**Proteins of laser-microdissected human kidney glomeruli from FFPE biopsies [1-285 of 3994]**

Glomeruli were cut by laser capture microdissection from formalin-fixed, paraffin-embedded kidney biopsies of healthy controls and of patients with membranous nephropathy, then analysed by data-independent acquisition mass spectrometry. Membranous nephropathy is an autoimmune kidney disease in which antibodies, mostly IgG4, bind antigens on podocytes such as the phospholipase A2 receptor (PLA2R). The immune complexes that form under the podocytes activate complement, which damages the glomerular filter. This list pools healthy and diseased glomeruli.

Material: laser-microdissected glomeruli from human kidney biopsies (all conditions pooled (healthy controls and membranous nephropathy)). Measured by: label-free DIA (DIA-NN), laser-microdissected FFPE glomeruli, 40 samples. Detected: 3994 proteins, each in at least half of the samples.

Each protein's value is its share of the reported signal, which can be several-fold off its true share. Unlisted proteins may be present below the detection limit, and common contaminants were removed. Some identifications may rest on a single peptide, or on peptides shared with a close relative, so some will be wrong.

1. HBB Hemoglobin subunit beta: 65000 ppm
2. H4C1 Histone H4: 49000 ppm, found in 26 of 40
3. VIM Vimentin: 39000 ppm
4. ACTN4 Alpha-actinin-4: 30000 ppm
5. GAPDH Glyceraldehyde-3-phosphate dehydrogenase: 28000 ppm
6. PPIA Peptidyl-prolyl cis-trans isomerase A: 16000 ppm
7. LAMB2 Laminin subunit beta-2: 14000 ppm
8. PODXL Podocalyxin: 13000 ppm
9. ALB Albumin: 11000 ppm
10. C3 Complement C3: 11000 ppm
11. ATP5F1B ATP synthase F(1) complex subunit beta, mitochondrial: 11000 ppm
12. MYH9 Myosin-9: 11000 ppm
13. COL4A2 Collagen alpha-2(IV) chain: 9800 ppm
14. IGHG1 Immunoglobulin heavy constant gamma 1: 9700 ppm
15. ATP5F1A ATP synthase F(1) complex subunit alpha, mitochondrial: 9300 ppm
16. NID1 Nidogen-1: 9200 ppm
17. HSPB1 Heat shock protein beta-1: 9000 ppm
18. LMNA Prelamin-A/C: 9000 ppm
19. MYL6 Myosin light polypeptide 6: 9000 ppm
20. PDLIM2 PDZ and LIM domain protein 2: 8700 ppm
21. VTN Vitronectin: 8600 ppm
22. ANXA5 Annexin A5: 8600 ppm
23. C9 Complement component C9: 8500 ppm
24. NES Nestin: 8200 ppm
25. COL6A3 Collagen alpha-3(VI) chain: 8100 ppm
26. LAMA5 Laminin subunit alpha-5: 7600 ppm
27. LAMC1 Laminin subunit gamma-1: 7300 ppm
28. COL6A1 Collagen alpha-1(VI) chain: 6800 ppm
29. ALDOB Fructose-bisphosphate aldolase B: 6800 ppm
30. HSPG2 Basement membrane-specific heparan sulfate proteoglycan core protein: 6700 ppm
31. AGRN Agrin: 6400 ppm
32. PRDX6 Peroxiredoxin-6: 6300 ppm
33. MT-CO2 Cytochrome c oxidase subunit 2: 6100 ppm
34. ENO1 Alpha-enolase: 5700 ppm
35. AMBP Protein AMBP: 5600 ppm
36. HNRNPA2B1 Heterogeneous nuclear ribonucleoproteins A2/B1: 5500 ppm
37. PRDX1 Peroxiredoxin-1: 5200 ppm
38. RTN4 Reticulon-4: 5100 ppm
39. ANXA2 Annexin A2: 5100 ppm
40. PKM Pyruvate kinase PKM: 5000 ppm
41. FN1 Fibronectin: 4900 ppm
42. FLNA Filamin-A: 4800 ppm
43. CLU Clusterin: 4600 ppm
44. MDH1 Malate dehydrogenase, cytoplasmic: 4500 ppm
45. TXN Thioredoxin: 4500 ppm
46. TUBB4B Tubulin beta-4B chain: 4500 ppm
47. PGK1 Phosphoglycerate kinase 1: 4400 ppm
48. FGB Fibrinogen beta chain: 4400 ppm
49. GSN Gelsolin: 4400 ppm
50. COL6A2 Collagen alpha-2(VI) chain: 4400 ppm
51. ANXA6 Annexin A6: 4200 ppm
52. ALDH6A1 Methylmalonate-semialdehyde/malonate-semialdehyde dehydrogenase [acylating], mitochondrial: 4100 ppm
53. YWHAE 14-3-3 protein epsilon: 4100 ppm
54. TLN1 Talin-1: 4100 ppm
55. COL18A1 Collagen alpha-1(XVIII) chain: 4000 ppm
56. VCL Vinculin: 4000 ppm
57. TAGLN2 Transgelin-2: 3800 ppm
58. MME Neprilysin: 3800 ppm
59. HSPA8 Heat shock cognate 71 kDa protein: 3700 ppm
60. LYZ Lysozyme C: 3700 ppm
61. SPATA5L1: 3700 ppm, found in 26 of 40
62. MSN Moesin: 3700 ppm
63. CSRP1 Cysteine and glycine-rich protein 1: 3600 ppm
64. CTSD Cathepsin D: 3600 ppm
65. CLIC1 Chloride intracellular channel protein 1: 3600 ppm
66. FABP1 Fatty acid-binding protein, liver: 3500 ppm, found in 38 of 40
67. ALDOA Fructose-bisphosphate aldolase A: 3500 ppm
68. PFN1 Profilin-1: 3400 ppm
69. SERPINA1 Alpha-1-antitrypsin: 3400 ppm
70. MAL2 Protein MAL2: 3400 ppm
71. CNDP2 Cytosolic non-specific dipeptidase: 3200 ppm
72. MDH2 Malate dehydrogenase, mitochondrial: 3200 ppm
73. PRDX3 Thioredoxin-dependent peroxide reductase, mitochondrial: 3100 ppm
74. RPL18 Large ribosomal subunit protein eL18: 3000 ppm
75. PLEC Plectin: 3000 ppm
76. PRDX2 Peroxiredoxin-2: 3000 ppm
77. HBD Hemoglobin subunit delta: 2900 ppm
78. TPI1 Triosephosphate isomerase: 2900 ppm
79. HSPE1 10 kDa heat shock protein, mitochondrial: 2900 ppm
80. YWHAZ 14-3-3 protein zeta/delta: 2900 ppm
81. MIF Macrophage migration inhibitory factor: 2800 ppm
82. BCAM Basal cell adhesion molecule: 2800 ppm
83. VCP Transitional endoplasmic reticulum ATPase: 2700 ppm
84. AHNAK Neuroblast differentiation-associated protein AHNAK: 2700 ppm
85. RPL4 Large ribosomal subunit protein uL4: 2600 ppm
86. SELENBP1 Methanethiol oxidase: 2600 ppm
87. SLC25A5 ADP/ATP translocase 2: 2600 ppm
88. RPS9 Small ribosomal subunit protein uS4: 2500 ppm
89. SRSF3 Serine/arginine-rich splicing factor 3: 2500 ppm
90. CLTC Clathrin heavy chain 1: 2400 ppm
91. LAMP1 Lysosome-associated membrane glycoprotein 1: 2400 ppm
92. TPM4 Tropomyosin alpha-4 chain: 2400 ppm
93. TPM3 Tropomyosin alpha-3 chain: 2400 ppm
94. ALDH4A1 Delta-1-pyrroline-5-carboxylate dehydrogenase, mitochondrial: 2400 ppm
95. PDIA3 Protein disulfide-isomerase A3: 2400 ppm
96. DSTN Destrin: 2300 ppm
97. HNRNPK Heterogeneous nuclear ribonucleoprotein K: 2300 ppm
98. H3-2: 2300 ppm, found in 26 of 40
99. GPX3 Glutathione peroxidase 3: 2300 ppm
100. ITGB1 Integrin beta-1: 2200 ppm
101. DCXR L-xylulose reductase: 2200 ppm
102. RPS6 Small ribosomal subunit protein eS6: 2200 ppm
103. YWHAG 14-3-3 protein gamma: 2200 ppm
104. COL4A1 Collagen alpha-1(IV) chain: 2100 ppm
105. FGA Fibrinogen alpha chain: 2100 ppm
106. CFHR5 Complement factor H-related protein 5: 2100 ppm, found in 34 of 40
107. LDHB L-lactate dehydrogenase B chain: 2100 ppm
108. TPP1 Tripeptidyl-peptidase 1: 2000 ppm
109. MYO1C Unconventional myosin-Ic: 2000 ppm
110. NPHS2 Podocin: 2000 ppm
111. SLC9A3R2: 1900 ppm
112. ANXA1 Annexin A1: 1900 ppm
113. IGKC Immunoglobulin kappa constant: 1900 ppm
114. EEF2 Elongation factor 2: 1900 ppm
115. BHMT Betaine--homocysteine S-methyltransferase 1: 1900 ppm
116. HSP90B1 Endoplasmin: 1800 ppm
117. GATM Glycine amidinotransferase, mitochondrial: 1800 ppm
118. SLC9A3R1: 1800 ppm
119. GOT2 Aspartate aminotransferase, mitochondrial: 1800 ppm
120. GOT1 Aspartate aminotransferase, cytoplasmic: 1800 ppm
121. SPTBN1 Spectrin beta chain, non-erythrocytic 1: 1800 ppm
122. CYB5A Cytochrome b5: 1700 ppm
123. AGMAT Guanidino acid hydrolase, mitochondrial: 1700 ppm, found in 39 of 40
124. COL1A2 Collagen alpha-2(I) chain: 1700 ppm, found in 39 of 40
125. ACAT1 Acetyl-CoA acetyltransferase, mitochondrial: 1700 ppm
126. ACAA2 3-ketoacyl-CoA thiolase, mitochondrial: 1600 ppm
127. TUBB Tubulin beta chain: 1600 ppm
128. ECHS1 Enoyl-CoA hydratase, mitochondrial: 1600 ppm
129. GFAP Glial fibrillary acidic protein: 1600 ppm
130. RPL23A Large ribosomal subunit protein uL23: 1600 ppm
131. LGALS1 Galectin-1: 1600 ppm
132. HSPD1 60 kDa heat shock protein, mitochondrial: 1600 ppm
133. RPL27A Large ribosomal subunit protein uL15: 1500 ppm
134. DPYSL2 Dihydropyrimidinase-related protein 2: 1500 ppm
135. PRDX5 Peroxiredoxin-5, mitochondrial: 1500 ppm
136. ATP5MG ATP synthase F(0) complex subunit g, mitochondrial: 1500 ppm
137. APCS Serum amyloid P-component: 1400 ppm
138. RPL6 Large ribosomal subunit protein eL6: 1400 ppm
139. SYNPO Synaptopodin: 1400 ppm
140. VDAC2 Non-selective voltage-gated ion channel VDAC2: 1400 ppm
141. RPL7 Large ribosomal subunit protein uL30: 1400 ppm
142. ACTB Actin, cytoplasmic 1: 1400 ppm, found in 39 of 40
143. RPS3 Small ribosomal subunit protein uS3: 1300 ppm
144. GSTO1 Glutathione S-transferase omega-1: 1300 ppm
145. TUFM Elongation factor Tu, mitochondrial: 1300 ppm
146. GSTP1 Glutathione S-transferase P: 1300 ppm
147. TINAGL1 Tubulointerstitial nephritis antigen-like: 1300 ppm
148. KRT8 Keratin, type II cytoskeletal 8: 1200 ppm
149. EHD3 EH domain-containing protein 3: 1200 ppm
150. PCK2 Phosphoenolpyruvate carboxykinase [GTP], mitochondrial: 1200 ppm
151. YWHAB 14-3-3 protein beta/alpha: 1200 ppm
152. SPTAN1 Spectrin alpha chain, non-erythrocytic 1: 1200 ppm
153. MYL9 Myosin regulatory light polypeptide 9: 1200 ppm
154. CALD1 Caldesmon: 1200 ppm
155. PPIB Peptidyl-prolyl cis-trans isomerase B: 1200 ppm
156. LDHA L-lactate dehydrogenase A chain: 1200 ppm
157. VAT1 Synaptic vesicle membrane protein VAT-1 homolog: 1200 ppm
158. TMEM109 Voltage-gated monoatomic cation channel TMEM109: 1100 ppm
159. RPL14 Large ribosomal subunit protein eL14: 1100 ppm
160. FGF1 Fibroblast growth factor 1: 1100 ppm, found in 36 of 40
161. RPL22 Large ribosomal subunit protein eL22: 1100 ppm
162. ACADM Medium-chain specific acyl-CoA dehydrogenase, mitochondrial: 1100 ppm
163. CTTN Src substrate cortactin: 1100 ppm
164. EZR Ezrin: 1100 ppm
165. FBP1 Fructose-1,6-bisphosphatase 1: 1100 ppm
166. CA2 Carbonic anhydrase 2: 1000 ppm
167. CAP1 Adenylyl cyclase-associated protein 1: 1000 ppm
168. RACK1 Small ribosomal subunit protein RACK1: 1000 ppm
169. ALDH2 Aldehyde dehydrogenase, mitochondrial: 1000 ppm
170. LAP3 Cytosol aminopeptidase: 1000 ppm
171. WDR1 WD repeat-containing protein 1: 1000 ppm
172. CDC42 Cell division control protein 42 homolog: 1000 ppm
173. GDI2 Rab GDP dissociation inhibitor beta: 1000 ppm
174. ACO2 Aconitate hydratase, mitochondrial: 980 ppm
175. FGG Fibrinogen gamma chain: 980 ppm
176. H1-5 Histone H1.5: 980 ppm
177. HPX Hemopexin: 970 ppm, found in 38 of 40
178. SDHA Succinate dehydrogenase [ubiquinone] flavoprotein subunit, mitochondrial: 960 ppm
179. TPM1 Tropomyosin alpha-1 chain: 960 ppm
180. DDB1 DNA damage-binding protein 1: 960 ppm
181. CRYZ Quinone oxidoreductase: 950 ppm
182. ARPC2 Actin-related protein 2/3 complex subunit 2: 950 ppm
183. HNRNPA3 Heterogeneous nuclear ribonucleoprotein A3: 950 ppm
184. RIDA 2-iminobutanoate/2-iminopropanoate deaminase: 940 ppm
185. HSP90AA1 Heat shock protein HSP 90-alpha: 930 ppm
186. GANAB Neutral alpha-glucosidase AB: 930 ppm
187. ITGA1 Integrin alpha-1: 920 ppm
188. PHB: 920 ppm, found in 26 of 40
189. TGFBI Transforming growth factor-beta-induced protein ig-h3: 920 ppm
190. ARF6 ADP-ribosylation factor 6: 910 ppm
191. HSP90AB1 Heat shock protein HSP 90-beta: 910 ppm
192. DPP4 Dipeptidyl peptidase 4: 890 ppm, found in 39 of 40
193. ILK Scaffold protein ILK: 870 ppm
194. GAMT Guanidinoacetate N-methyltransferase: 870 ppm, found in 33 of 40
195. ASS1 Argininosuccinate synthase: 870 ppm
196. COL4A4 Collagen alpha-4(IV) chain: 860 ppm
197. DSP Desmoplakin: 850 ppm
198. DLST Dihydrolipoyllysine-residue succinyltransferase component of 2-oxoglutarate dehydrogenase complex, mitochondrial: 840 ppm
199. ANPEP Aminopeptidase N: 840 ppm
200. HNRNPU Heterogeneous nuclear ribonucleoprotein U: 840 ppm
201. ALDH7A1 Alpha-aminoadipic semialdehyde dehydrogenase: 840 ppm
202. JUP Junction plakoglobin: 830 ppm
203. CLIC5 Chloride intracellular channel protein 5: 830 ppm
204. MPRIP Myosin phosphatase Rho-interacting protein: 830 ppm
205. CBR1 Carbonyl reductase [NADPH] 1: 830 ppm
206. CLTA Clathrin light chain A: 830 ppm
207. COX5B Cytochrome c oxidase subunit 5B, mitochondrial: 830 ppm
208. RNH1 Ribonuclease inhibitor: 820 ppm
209. GPI Glucose-6-phosphate isomerase: 820 ppm
210. ATP1A1 Sodium/potassium-transporting ATPase subunit alpha-1: 810 ppm
211. RPS8 Small ribosomal subunit protein eS8: 800 ppm
212. FBLN1 Fibulin-1: 800 ppm
213. LASP1 LIM and SH3 domain protein 1: 800 ppm
214. COL1A1 Collagen alpha-1(I) chain: 800 ppm, found in 38 of 40
215. HNRNPC Heterogeneous nuclear ribonucleoproteins C1/C2: 790 ppm
216. RPS28 Small ribosomal subunit protein eS28: 790 ppm
217. H1-0 Histone H1.0: 780 ppm
218. TJP1 Tight junction protein 1: 780 ppm
219. PURA Transcriptional activator protein Pur-alpha: 770 ppm
220. CYB5R3 NADH-cytochrome b5 reductase 3: 770 ppm
221. HNRNPM Heterogeneous nuclear ribonucleoprotein M: 770 ppm
222. CCT8 T-complex protein 1 subunit theta: 770 ppm
223. RAN GTP-binding nuclear protein Ran: 750 ppm
224. HSPA5 Endoplasmic reticulum chaperone BiP: 750 ppm
225. CORO1B Coronin-1B: 740 ppm
226. RPL15 Large ribosomal subunit protein eL15: 740 ppm
227. XRCC6 X-ray repair cross-complementing protein 6: 740 ppm
228. HSPA9 Stress-70 protein, mitochondrial: 740 ppm
229. ARPC5 Actin-related protein 2/3 complex subunit 5: 730 ppm
230. NID2 Nidogen-2: 730 ppm
231. ENPEP Glutamyl aminopeptidase: 730 ppm
232. S100A10 Protein S100-A10: 730 ppm
233. MACROH2A1 Core histone macro-H2A.1: 730 ppm
234. ACTR2 Actin-related protein 2: 720 ppm
235. APOA1 Apolipoprotein A-I: 720 ppm
236. ITGA3 Integrin alpha-3: 720 ppm
237. UQCRC1 Cytochrome b-c1 complex subunit 1, mitochondrial: 720 ppm
238. RPS16 Small ribosomal subunit protein uS9: 720 ppm
239. ATP5F1D ATP synthase F(1) complex subunit delta, mitochondrial: 710 ppm
240. ATP5F1C ATP synthase F(1) complex subunit gamma, mitochondrial: 710 ppm
241. IQGAP2 Ras GTPase-activating-like protein IQGAP2: 710 ppm
242. C5 Complement C5: 700 ppm
243. FERMT2 Fermitin family homolog 2: 700 ppm
244. GPD1 Glycerol-3-phosphate dehydrogenase [NAD(+)], cytoplasmic: 700 ppm, found in 39 of 40
245. APOE Apolipoprotein E: 690 ppm
246. HADHB Trifunctional enzyme subunit beta, mitochondrial: 690 ppm
247. NCL Nucleolin: 690 ppm
248. LMNB2 Lamin-B2: 690 ppm
249. PSMA4 Proteasome subunit alpha type-4: 680 ppm
250. FTL Ferritin light chain: 680 ppm
251. ANXA11 Annexin A11: 670 ppm
252. TAGLN Transgelin: 670 ppm
253. RPS2 Small ribosomal subunit protein uS5: 670 ppm
254. APRT Adenine phosphoribosyltransferase: 670 ppm
255. CLIC4 Chloride intracellular channel protein 4: 670 ppm
256. RRAS Ras-related protein R-Ras: 660 ppm
257. ZYX Zyxin: 660 ppm
258. CKB Creatine kinase B-type: 660 ppm
259. RPS14 Small ribosomal subunit protein uS11: 650 ppm
260. RPS25 Small ribosomal subunit protein eS25: 650 ppm
261. PTMS Parathymosin: 650 ppm
262. YWHAH 14-3-3 protein eta: 640 ppm
263. ESD S-formylglutathione hydrolase: 630 ppm
264. TNS2 Tensin-2: 630 ppm
265. MFGE8 Lactadherin: 630 ppm
266. DYNC1H1 Cytoplasmic dynein 1 heavy chain 1: 630 ppm
267. EHD4 EH domain-containing protein 4: 620 ppm
268. AZGP1 Zinc-alpha-2-glycoprotein: 620 ppm
269. PLS3 Plastin-3: 620 ppm
270. PSMA6 Proteasome subunit alpha type-6: 610 ppm
271. UBA1 Ubiquitin-like modifier-activating enzyme 1: 610 ppm
272. SERPINA3 Alpha-1-antichymotrypsin: 610 ppm
273. PSMA7 Proteasome subunit alpha type-7: 610 ppm
274. SLC25A3 Solute carrier family 25 member 3: 610 ppm
275. GSR Glutathione reductase, mitochondrial: 610 ppm
276. FBN1 Fibrillin-1: 600 ppm
277. COX4I1 Cytochrome c oxidase subunit 4 isoform 1, mitochondrial: 600 ppm
278. RPLP2 Large ribosomal subunit protein P2: 600 ppm
279. RAB7A Ras-related protein Rab-7a: 600 ppm
280. ACSM2B Acyl-coenzyme A synthetase ACSM2B, mitochondrial: 600 ppm, found in 38 of 40
281. RPN1 Dolichyl-diphosphooligosaccharide--protein glycosyltransferase subunit 1: 600 ppm
282. CANX Calnexin: 590 ppm
283. RPN2 Dolichyl-diphosphooligosaccharide--protein glycosyltransferase subunit 2: 590 ppm
284. SCARB2 Lysosome membrane protein 2: 590 ppm
285. CAT Catalase: 590 ppm

The glomerular basement membrane is well represented by laminin beta-2 and alpha-5, collagen IV alpha-2, nidogen-1, perlecan (HSPG2) and agrin, alongside the podocyte proteins podocalyxin, alpha-actinin-4, nestin and PTPRO. Hemoglobin at the top reflects blood in the glomerular capillaries. Immunoglobulin G1 and complement C3 and C9 may partly come from the immune deposits in the membranous nephropathy biopsies, while aldolase B, a proximal tubule enzyme, points to some tubular tissue in the dissections. Values are each protein's percentage share of the summed intensity, not absolute amounts.